**Cavia porcellus Succinate dehydrogenase [ubiquinone] flavoprotein subunit, mitochondrial (Sdha)**

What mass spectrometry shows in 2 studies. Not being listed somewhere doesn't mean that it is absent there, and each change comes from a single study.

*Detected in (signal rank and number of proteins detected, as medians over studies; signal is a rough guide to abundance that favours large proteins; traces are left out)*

cochlea | #150 of 1300 (1 study)
retina | #440 of 6600 (1 study)
choroid | #440 of 6700 (1 study)
sclera | #500 of 6100 (1 study)